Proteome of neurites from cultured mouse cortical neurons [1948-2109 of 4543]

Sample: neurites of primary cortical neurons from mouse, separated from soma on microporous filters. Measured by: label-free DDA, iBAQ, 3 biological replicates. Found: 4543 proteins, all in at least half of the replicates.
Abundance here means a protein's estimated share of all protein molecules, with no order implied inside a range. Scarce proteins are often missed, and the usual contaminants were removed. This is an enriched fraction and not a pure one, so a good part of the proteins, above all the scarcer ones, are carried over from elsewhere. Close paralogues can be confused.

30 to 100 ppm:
{"Gene": "Acyp2", "Protein id": "P56375", "Protein": "Acylphosphatase-2", "Annotated in": ""}
{"Gene": "Adcy1", "Protein id": "O88444", "Protein": "Adenylate cyclase type 1", "Annotated in": "membrane and cell membrane"}
{"Gene": "Afg3l2", "Protein id": "Q8JZQ2", "Protein": "Mitochondrial inner membrane m-AAA protease component AFG3L2", "Annotated in": "mitochondrion"}
{"Gene": "Ak2", "Protein id": "Q9WTP6", "Protein": "Adenylate kinase 2, mitochondrial", "Annotated in": "mitochondrion"}
{"Gene": "Akt1", "Protein id": "P31750", "Protein": "RAC-alpha serine/threonine-protein kinase", "Annotated in": "cytoplasm and nucleus"}
{"Gene": "Aldh18a1", "Protein id": "Q9Z110", "Protein": "Delta-1-pyrroline-5-carboxylate synthase", "Annotated in": "mitochondrion"}
{"Gene": "Aldh1a1", "Protein id": "P24549", "Protein": "Aldehyde dehydrogenase 1A1", "Annotated in": "cytoplasm and cytosol"}
{"Gene": "Aldh7a1", "Protein id": "Q9DBF1", "Protein": "Alpha-aminoadipic semialdehyde dehydrogenase", "Annotated in": "cytoplasm and cytosol"}
{"Gene": "Ap1s1", "Protein id": "P61967", "Protein": "AP-1 complex subunit sigma-1A", "Annotated in": "Golgi and cytoplasmic vesicle membrane"}
{"Gene": "Armc8", "Protein id": "Q9DBR3", "Protein": "Armadillo repeat-containing protein 8", "Annotated in": "nucleus and cytoplasm"}
{"Gene": "Armh3", "Protein id": "Q6PD19", "Protein": "Armadillo-like helical domain-containing protein 3", "Annotated in": "Golgi and cytoplasm"}
{"Gene": "Atg4b", "Protein id": "Q8BGE6", "Protein": "Cysteine protease ATG4B", "Annotated in": "cytoplasm and cytosol"}
{"Gene": "Atg7", "Protein id": "Q9D906", "Protein": "Ubiquitin-like modifier-activating enzyme ATG7", "Annotated in": "cytoplasm and preautophagosomal structure"}
{"Gene": "Auh", "Protein id": "Q9JLZ3", "Protein": "Methylglutaconyl-CoA hydratase, mitochondrial", "Annotated in": "mitochondrion"}
{"Gene": "Babam1", "Protein id": "Q3UI43", "Protein": "BRISC and BRCA1-A complex member 1", "Annotated in": "cytoplasm and nucleus"}
{"Gene": "Bag5", "Protein id": "Q8CI32", "Protein": "BAG family molecular chaperone regulator 5", "Annotated in": ""}
{"Gene": "Bckdha", "Protein id": "P50136", "Protein": "2-oxoisovalerate dehydrogenase subunit alpha, mitochondrial", "Annotated in": "mitochondrion"}
{"Gene": "Bckdhb", "Protein id": "Q6P3A8", "Protein": "2-oxoisovalerate dehydrogenase subunit beta, mitochondrial", "Annotated in": "mitochondrion"}
{"Gene": "Bmerb1", "Protein id": "Q8R1Y2", "Protein": "bMERB domain-containing protein 1", "Annotated in": ""}
{"Gene": "Bpgm", "Protein id": "P15327", "Protein": "Bisphosphoglycerate mutase", "Annotated in": ""}
{"Gene": "Brsk2", "Protein id": "Q69Z98", "Protein": "Serine/threonine-protein kinase BRSK2", "Annotated in": "cytoplasm and cytoskeleton"}
{"Gene": "Cacnb3", "Protein id": "P54285", "Protein": "Voltage-dependent L-type calcium channel subunit beta-3", "Annotated in": "cytoplasm"}
{"Gene": "Camsap2", "Protein id": "Q8C1B1", "Protein": "Calmodulin-regulated spectrin-associated protein 2", "Annotated in": "cytoplasm and cytoskeleton"}
{"Gene": "Ccdc22", "Protein id": "Q9JIG7", "Protein": "Coiled-coil domain-containing protein 22", "Annotated in": "endosome and cytoplasm"}
{"Gene": "Ccdc25", "Protein id": "Q78PG9", "Protein": "Coiled-coil domain-containing protein 25", "Annotated in": "cell membrane and endomembrane system"}
{"Gene": "Ccn3", "Protein id": "Q64299", "Protein": "CCN family member 3", "Annotated in": "secreted and cytoplasm"}
{"Gene": "Cdip1", "Protein id": "Q9DB75", "Protein": "Cell death-inducing p53-target protein 1", "Annotated in": "late endosome membrane and lysosome"}
{"Gene": "Chchd4", "Protein id": "Q8VEA4", "Protein": "Mitochondrial intermembrane space import and assembly protein 40", "Annotated in": "mitochondrion"}
{"Gene": "Chm", "Protein id": "Q9QXG2", "Protein": "Rab proteins geranylgeranyltransferase component A 1", "Annotated in": "cytoplasm and cytosol"}
{"Gene": "Chrm1", "Protein id": "P12657", "Protein": "Muscarinic acetylcholine receptor M1", "Annotated in": "cell membrane and postsynaptic cell membrane"}
{"Gene": "Clint1", "Protein id": "Q99KN9", "Protein": "Clathrin interactor 1", "Annotated in": "cytoplasm and perinuclear region"}
{"Gene": "Clip1", "Protein id": "Q922J3", "Protein": "CAP-Gly domain-containing linker protein 1", "Annotated in": "cytoplasm and cytoskeleton"}
{"Gene": "Cmtm4", "Protein id": "Q8CJ61", "Protein": "CKLF-like MARVEL transmembrane domain-containing protein 4", "Annotated in": "membrane"}
{"Gene": "Cnksr2", "Protein id": "Q80YA9", "Protein": "Connector enhancer of kinase suppressor of ras 2", "Annotated in": "cytoplasm and membrane"}
{"Gene": "Cnpy2", "Protein id": "Q9QXT0", "Protein": "Protein canopy homolog 2", "Annotated in": "endoplasmic reticulum"}
{"Gene": "Cntnap2", "Protein id": "Q9CPW0", "Protein": "Contactin-associated protein-like 2", "Annotated in": "membrane and cell projection"}
{"Gene": "Copg1", "Protein id": "Q9QZE5", "Protein": "Coatomer subunit gamma-1", "Annotated in": "cytoplasm and cytosol"}
{"Gene": "Cpne2", "Protein id": "P59108", "Protein": "Copine-2", "Annotated in": "cytoplasm and nucleus"}
{"Gene": "Cst3", "Protein id": "P21460", "Protein": "Cystatin-C", "Annotated in": "secreted"}
{"Gene": "Cyp46a1", "Protein id": "Q9WVK8", "Protein": "Cholesterol 24-hydroxylase", "Annotated in": "endoplasmic reticulum and microsome membrane"}
{"Gene": "Dag1", "Protein id": "Q62165", "Protein": "Dystroglycan 1", "Annotated in": "secreted and extracellular space"}
{"Gene": "Dap3", "Protein id": "Q9ER88", "Protein": "Small ribosomal subunit protein mS29", "Annotated in": "mitochondrion"}
{"Gene": "Dcaf7", "Protein id": "P61963", "Protein": "DDB1- and CUL4-associated factor 7", "Annotated in": "cytoplasm and nucleus"}
{"Gene": "Ddx6", "Protein id": "P54823", "Protein": "Probable ATP-dependent RNA helicase DDX6", "Annotated in": "cytoplasm and p-body"}
{"Gene": "Diaph1", "Protein id": "O08808", "Protein": "Protein diaphanous homolog 1", "Annotated in": "cell membrane and cell projection"}
{"Gene": "Dip2b", "Protein id": "Q3UH60", "Protein": "Disco-interacting protein 2 homolog B", "Annotated in": "cell projection and dendrite"}
{"Gene": "Dnajb2", "Protein id": "Q9QYI5", "Protein": "DnaJ homolog subfamily B member 2", "Annotated in": "cytoplasm and nucleus"}
{"Gene": "Ehbp1", "Protein id": "Q69ZW3", "Protein": "EH domain-binding protein 1", "Annotated in": "cytoplasm and membrane"}
{"Gene": "Eif2b4", "Protein id": "Q61749", "Protein": "Translation initiation factor eIF2B subunit delta", "Annotated in": "cytoplasm and cytosol"}
{"Gene": "Eif3i", "Protein id": "Q9QZD9", "Protein": "Eukaryotic translation initiation factor 3 subunit I", "Annotated in": "cytoplasm"}
{"Gene": "Endod1", "Protein id": "Q8C522", "Protein": "Endonuclease domain-containing 1 protein", "Annotated in": "secreted"}
{"Gene": "Evi5l", "Protein id": "H3BKQ3", "Protein": "Ecotropic viral integration site 5 like", "Annotated in": ""}
{"Gene": "Faf1", "Protein id": "P54731", "Protein": "FAS-associated factor 1", "Annotated in": "nucleus"}
{"Gene": "Fam177a1", "Protein id": "Q8BR63", "Protein": "Protein FAM177A1", "Annotated in": ""}
{"Gene": "Fbxo21", "Protein id": "Q8VDH1", "Protein": "F-box only protein 21", "Annotated in": ""}
{"Gene": "Fkbp5", "Protein id": "Q64378", "Protein": "Peptidyl-prolyl cis-trans isomerase FKBP5", "Annotated in": "cytoplasm and nucleus"}
{"Gene": "Flad1", "Protein id": "Q8R123", "Protein": "FAD synthase", "Annotated in": "cytoplasm"}
{"Gene": "Gaa", "Protein id": "P70699", "Protein": "Lysosomal alpha-glucosidase", "Annotated in": "lysosome"}
{"Gene": "Gabbr2", "Protein id": "Q80T41", "Protein": "Gamma-aminobutyric acid type B receptor subunit 2", "Annotated in": "cell membrane and postsynaptic cell membrane"}
{"Gene": "Gadd45gip1", "Protein id": "Q9CR59", "Protein": "Large ribosomal subunit protein mL64", "Annotated in": "mitochondrion and nucleus"}
{"Gene": "Gatm", "Protein id": "Q9D964", "Protein": "Glycine amidinotransferase, mitochondrial", "Annotated in": "mitochondrion"}
{"Gene": "Ggps1", "Protein id": "Q9WTN0", "Protein": "Geranylgeranyl pyrophosphate synthase", "Annotated in": "cytoplasm and perinuclear region"}
{"Gene": "Gmppa", "Protein id": "Q922H4", "Protein": "Mannose-1-phosphate guanylyltransferase regulatory subunit alpha", "Annotated in": "cytoplasm"}
{"Gene": "Gmpr", "Protein id": "Q9DCZ1", "Protein": "GMP reductase 1", "Annotated in": ""}
{"Gene": "Grhpr", "Protein id": "Q91Z53", "Protein": "Glyoxylate reductase/hydroxypyruvate reductase", "Annotated in": ""}
{"Gene": "Grm7", "Protein id": "Q68ED2", "Protein": "Metabotropic glutamate receptor 7", "Annotated in": "cell membrane"}
{"Gene": "Hspg2", "Protein id": "Q05793", "Protein": "Basement membrane-specific heparan sulfate proteoglycan core protein", "Annotated in": "secreted and extracellular space"}
{"Gene": "Islr2", "Protein id": "Q5RKR3", "Protein": "Immunoglobulin superfamily containing leucine-rich repeat protein 2", "Annotated in": "cell membrane"}
{"Gene": "Itpk1", "Protein id": "Q8BYN3", "Protein": "Inositol-tetrakisphosphate 1-kinase", "Annotated in": ""}
{"Gene": "Katnal1", "Protein id": "Q8K0T4", "Protein": "Katanin p60 ATPase-containing subunit A-like 1", "Annotated in": "cytoplasm and cytoskeleton"}
{"Gene": "Kdsr", "Protein id": "Q6GV12", "Protein": "3-ketodihydrosphingosine reductase", "Annotated in": "endoplasmic reticulum"}
{"Gene": "Klhl22", "Protein id": "Q99JN2", "Protein": "Kelch-like protein 22", "Annotated in": "cytoplasm and cytosol"}
{"Gene": "Kpna1", "Protein id": "Q60960", "Protein": "Importin subunit alpha-5", "Annotated in": "cytoplasm and nucleus"}
{"Gene": "Lamc1", "Protein id": "P02468", "Protein": "Laminin subunit gamma-1", "Annotated in": "secreted and extracellular space"}
{"Gene": "Lcn2", "Protein id": "P11672", "Protein": "Neutrophil gelatinase-associated lipocalin", "Annotated in": "secreted and cytoplasmic granule lumen"}
{"Gene": "Map2k2", "Protein id": "Q63932", "Protein": "Dual specificity mitogen-activated protein kinase kinase 2", "Annotated in": "cytoplasm and membrane"}
{"Gene": "Mark2", "Protein id": "Q05512", "Protein": "Serine/threonine-protein kinase MARK2", "Annotated in": "cell membrane and lateral cell membrane"}
{"Gene": "Mat2b", "Protein id": "Q99LB6", "Protein": "Methionine adenosyltransferase 2 subunit beta", "Annotated in": ""}
{"Gene": "Mccc2", "Protein id": "Q3ULD5", "Protein": "Methylcrotonoyl-CoA carboxylase beta chain, mitochondrial", "Annotated in": "mitochondrion"}
{"Gene": "Me3", "Protein id": "Q8BMF3", "Protein": "NADP-dependent malic enzyme, mitochondrial", "Annotated in": "mitochondrion"}
{"Gene": "Mea1", "Protein id": "Q64327", "Protein": "Male-enhanced antigen 1", "Annotated in": ""}
{"Gene": "Mob1b/Mob1a", "Protein id": "Q8BPB0", "Protein": "MOB kinase activator 1B", "Annotated in": "cytoplasm and nucleus"}
{"Gene": "Mydgf", "Protein id": "Q9CPT4", "Protein": "Myeloid-derived growth factor", "Annotated in": "secreted and endoplasmic reticulum"}
{"Gene": "Myh9", "Protein id": "Q8VDD5", "Protein": "Myosin-9", "Annotated in": "cytoplasm and cytoskeleton"}
{"Gene": "Mzt2", "Protein id": "Q9CQ25", "Protein": "Mitotic-spindle organizing protein 2", "Annotated in": "cytoplasm and cytoskeleton"}
{"Gene": "Nenf", "Protein id": "Q9CQ45", "Protein": "Neudesin", "Annotated in": "secreted and extracellular space"}
{"Gene": "Niban2", "Protein id": "Q8R1F1", "Protein": "Protein Niban 2", "Annotated in": "cytoplasm and cytosol"}
{"Gene": "Nudcd2", "Protein id": "Q9CQ48", "Protein": "NudC domain-containing protein 2", "Annotated in": "chromosome and centromere"}
{"Gene": "Nudt5", "Protein id": "Q9JKX6", "Protein": "ADP-sugar pyrophosphatase", "Annotated in": "nucleus"}
{"Gene": "Osbp", "Protein id": "Q3B7Z2", "Protein": "Oxysterol-binding protein 1", "Annotated in": "cytoplasm and cytosol"}
{"Gene": "Pacs2", "Protein id": "Q3V3Q7", "Protein": "Phosphofurin acidic cluster sorting protein 2", "Annotated in": "endoplasmic reticulum and mitochondrion"}
{"Gene": "Pbdc1", "Protein id": "Q9D0B6", "Protein": "Protein PBDC1", "Annotated in": ""}
{"Gene": "Pcp4l1", "Protein id": "Q6W8Q3", "Protein": "Purkinje cell protein 4-like protein 1", "Annotated in": ""}
{"Gene": "Pcyt1b", "Protein id": "Q811Q9", "Protein": "Choline-phosphate cytidylyltransferase B", "Annotated in": "endoplasmic reticulum and cytoplasm"}
{"Gene": "Pelo", "Protein id": "Q80X73", "Protein": "Protein pelota homolog", "Annotated in": "cytoplasm"}
{"Gene": "Pex5", "Protein id": "O09012", "Protein": "Peroxisomal targeting signal 1 receptor", "Annotated in": "cytoplasm and cytosol"}
{"Gene": "Pgbd5", "Protein id": "D3YZI9", "Protein": "PiggyBac transposable element-derived protein 5", "Annotated in": "nucleus"}
{"Gene": "Pik3r1", "Protein id": "P26450", "Protein": "Phosphatidylinositol 3-kinase regulatory subunit alpha", "Annotated in": ""}
{"Gene": "Pitpnm2", "Protein id": "Q6ZPQ6", "Protein": "Membrane-associated phosphatidylinositol transfer protein 2", "Annotated in": "endomembrane system and cytoplasm"}
{"Gene": "Pld3", "Protein id": "O35405", "Protein": "5'-3' exonuclease PLD3", "Annotated in": "endoplasmic reticulum and lysosome"}
{"Gene": "Polr2h", "Protein id": "Q923G2", "Protein": "DNA-directed RNA polymerases I, II, and III subunit RPABC3", "Annotated in": "nucleus and nucleolus"}
{"Gene": "Ppm1l", "Protein id": "Q8BHN0", "Protein": "Protein phosphatase 1L", "Annotated in": "membrane"}
{"Gene": "Ppp6r2", "Protein id": "Q8R3Q2", "Protein": "Serine/threonine-protein phosphatase 6 regulatory subunit 2", "Annotated in": "cytoplasm"}
{"Gene": "Prepl", "Protein id": "Q8C167", "Protein": "Prolyl endopeptidase-like", "Annotated in": "cytoplasm and cytosol"}
{"Gene": "Prkag1", "Protein id": "O54950", "Protein": "5'-AMP-activated protein kinase subunit gamma-1", "Annotated in": ""}
{"Gene": "Prkar1a", "Protein id": "Q9DBC7", "Protein": "cAMP-dependent protein kinase type I-alpha regulatory subunit", "Annotated in": "cell membrane"}
{"Gene": "Prrt1", "Protein id": "O35449", "Protein": "Proline-rich transmembrane protein 1", "Annotated in": "cell membrane and synapse"}
{"Gene": "Ptk2", "Protein id": "P34152", "Protein": "Focal adhesion kinase 1", "Annotated in": "cell junction and focal adhesion"}
{"Gene": "Ptpn23", "Protein id": "Q6PB44", "Protein": "Tyrosine-protein phosphatase non-receptor type 23", "Annotated in": "nucleus and cytoplasm"}
{"Gene": "Ptpn5", "Protein id": "P54830", "Protein": "Tyrosine-protein phosphatase non-receptor type 5", "Annotated in": "endoplasmic reticulum and cytoplasm"}
{"Gene": "Ptpn9", "Protein id": "O35239", "Protein": "Tyrosine-protein phosphatase non-receptor type 9", "Annotated in": "cytoplasm"}
{"Gene": "Pycr2", "Protein id": "Q922Q4", "Protein": "Pyrroline-5-carboxylate reductase 2", "Annotated in": "cytoplasm and mitochondrion"}
{"Gene": "Rab3gap1", "Protein id": "Q80UJ7", "Protein": "Rab3 GTPase-activating protein catalytic subunit", "Annotated in": "cytoplasm and endoplasmic reticulum"}
{"Gene": "Rab8b", "Protein id": "P61028", "Protein": "Ras-related protein Rab-8B", "Annotated in": "cell membrane and cytoplasmic vesicle"}
{"Gene": "Rabep1", "Protein id": "O35551", "Protein": "Rab GTPase-binding effector protein 1", "Annotated in": "cytoplasm and early endosome"}
{"Gene": "Rabgap1", "Protein id": "A2AWA9", "Protein": "Rab GTPase-activating protein 1", "Annotated in": "cytoplasm and cytosol"}
{"Gene": "Rabl6", "Protein id": "Q5U3K5", "Protein": "Rab-like protein 6", "Annotated in": "nucleus and cytoplasm"}
{"Gene": "Rcn1", "Protein id": "Q05186", "Protein": "Reticulocalbin-1", "Annotated in": "endoplasmic reticulum"}
{"Gene": "Rexo2", "Protein id": "Q9D8S4", "Protein": "Oligoribonuclease, mitochondrial", "Annotated in": "mitochondrion and cytoplasm"}
{"Gene": "Rgs17", "Protein id": "Q9QZB0", "Protein": "Regulator of G-protein signaling 17", "Annotated in": "membrane and synapse"}
{"Gene": "Rpl18", "Protein id": "P35980", "Protein": "Large ribosomal subunit protein eL18", "Annotated in": "cytoplasm and cytosol"}
{"Gene": "Rpl4", "Protein id": "Q9D8E6", "Protein": "Large ribosomal subunit protein uL4", "Annotated in": "cytoplasm"}
{"Gene": "Rplp0", "Protein id": "P14869", "Protein": "Large ribosomal subunit protein uL10", "Annotated in": "nucleus and cytoplasm"}
{"Gene": "Rps13", "Protein id": "P62301", "Protein": "Small ribosomal subunit protein uS15", "Annotated in": "cytoplasm and nucleus"}
{"Gene": "Rps28", "Protein id": "P62858", "Protein": "Small ribosomal subunit protein eS28", "Annotated in": "cytoplasm and cytosol"}
{"Gene": "Rps3a", "Protein id": "P97351", "Protein": "Small ribosomal subunit protein eS1", "Annotated in": "cytoplasm and nucleus"}
{"Gene": "Rps7", "Protein id": "P62082", "Protein": "Small ribosomal subunit protein eS7", "Annotated in": "cytoplasm and cytoskeleton"}
{"Gene": "Rps9", "Protein id": "Q6ZWN5", "Protein": "Small ribosomal subunit protein uS4", "Annotated in": "cytoplasm and nucleus"}
{"Gene": "Rptor", "Protein id": "Q8K4Q0", "Protein": "Regulatory-associated protein of mTOR", "Annotated in": "cytoplasm and lysosome"}
{"Gene": "S100a6", "Protein id": "P14069", "Protein": "Protein S100-A6", "Annotated in": "nucleus and cytoplasm"}
{"Gene": "Scfd1", "Protein id": "Q8BRF7", "Protein": "Sec1 family domain-containing protein 1", "Annotated in": "cytoplasm and endoplasmic reticulum"}
{"Gene": "Selenoi", "Protein id": "Q80TA1", "Protein": "Ethanolaminephosphotransferase 1", "Annotated in": "endoplasmic reticulum"}
{"Gene": "Sez6l2", "Protein id": "Q4V9Z5", "Protein": "Seizure 6-like protein 2", "Annotated in": "cell membrane and endoplasmic reticulum"}
{"Gene": "Shmt2", "Protein id": "Q9CZN7", "Protein": "Serine hydroxymethyltransferase, mitochondrial", "Annotated in": "mitochondrion and cytoplasm"}
{"Gene": "Slc12a2", "Protein id": "P55012", "Protein": "Solute carrier family 12 member 2", "Annotated in": "basolateral cell membrane"}
{"Gene": "Slc16a2", "Protein id": "O70324", "Protein": "Monocarboxylate transporter 8", "Annotated in": "cell membrane and apical cell membrane"}
{"Gene": "Slc1a4", "Protein id": "O35874", "Protein": "Neutral amino acid transporter A", "Annotated in": "membrane and melanosome"}
{"Gene": "Slc4a7", "Protein id": "Q8BTY2", "Protein": "Sodium bicarbonate cotransporter 3", "Annotated in": "basolateral cell membrane and apical cell membrane"}
{"Gene": "Slc4a8", "Protein id": "Q8JZR6", "Protein": "Electroneutral sodium bicarbonate exchanger 1", "Annotated in": "cell membrane and apical cell membrane"}
{"Gene": "Slc9a6", "Protein id": "A1L3P4", "Protein": "Sodium/hydrogen exchanger 6", "Annotated in": "endosome membrane and recycling endosome membrane"}
{"Gene": "Smyd5", "Protein id": "Q3TYX3", "Protein": "Protein-lysine N-trimethyltransferase SMYD5", "Annotated in": "cytoplasm"}
{"Gene": "Snph", "Protein id": "Q80U23", "Protein": "Syntaphilin", "Annotated in": "membrane and synapse"}
{"Gene": "Snx30", "Protein id": "Q8CE50", "Protein": "Sorting nexin-30", "Annotated in": "early endosome membrane"}
{"Gene": "Tacc2", "Protein id": "Q9JJG0", "Protein": "Transforming acidic coiled-coil-containing protein 2", "Annotated in": "cytoplasm and nucleus"}
{"Gene": "Tenm2", "Protein id": "Q9WTS5", "Protein": "Teneurin-2", "Annotated in": "cell membrane and presynaptic cell membrane"}
{"Gene": "Timm29", "Protein id": "Q8BGX2", "Protein": "Mitochondrial import inner membrane translocase subunit Tim29", "Annotated in": "mitochondrion"}
{"Gene": "Timm44", "Protein id": "O35857", "Protein": "Mitochondrial import inner membrane translocase subunit TIM44", "Annotated in": "mitochondrion"}
{"Gene": "Tln2", "Protein id": "Q71LX4", "Protein": "Talin-2", "Annotated in": "cytoplasm and cell junction"}
{"Gene": "Tmed8", "Protein id": "Q3UHI4", "Protein": "Protein TMED8", "Annotated in": ""}
{"Gene": "Tmem19", "Protein id": "Q91W52", "Protein": "Transmembrane protein 19", "Annotated in": "membrane"}
{"Gene": "Txndc12", "Protein id": "Q9CQU0", "Protein": "Thioredoxin domain-containing protein 12", "Annotated in": "endoplasmic reticulum"}
{"Gene": "Txndc9", "Protein id": "Q9CQ79", "Protein": "Thioredoxin domain-containing protein 9", "Annotated in": "cytoplasm and nucleus"}
{"Gene": "Ube2a/Ube2b", "Protein id": "Q9Z255", "Protein": "Ubiquitin-conjugating enzyme E2 A", "Annotated in": "late endosome and lysosome"}
{"Gene": "Ube2v1", "Protein id": "Q9CZY3", "Protein": "Ubiquitin-conjugating enzyme E2 variant 1", "Annotated in": "nucleus"}
{"Gene": "Ube4b", "Protein id": "Q9ES00", "Protein": "Ubiquitin conjugation factor E4 B", "Annotated in": "cytoplasm and nucleus"}
{"Gene": "Usp15", "Protein id": "Q8R5H1", "Protein": "Ubiquitin carboxyl-terminal hydrolase 15", "Annotated in": "cytoplasm and nucleus"}
{"Gene": "Vamp7", "Protein id": "P70280", "Protein": "Vesicle-associated membrane protein 7", "Annotated in": "cytoplasmic vesicle and secretory vesicle membrane"}
{"Gene": "Vps11", "Protein id": "Q91W86", "Protein": "Vacuolar protein sorting-associated protein 11 homolog", "Annotated in": "late endosome membrane and lysosome"}
{"Gene": "Wasl", "Protein id": "Q91YD9", "Protein": "Actin nucleation-promoting factor WASL", "Annotated in": "cytoplasm and cytoskeleton"}
{"Gene": "Wnk2", "Protein id": "Q3UH66", "Protein": "Serine/threonine-protein kinase WNK2", "Annotated in": "cytoplasm and cell membrane"}
{"Gene": "Wsb2", "Protein id": "O54929", "Protein": "WD repeat and SOCS box-containing protein 2", "Annotated in": ""}
{"Gene": "Znf638", "Protein id": "Q61464", "Protein": "Zinc finger protein 638", "Annotated in": "nucleus"}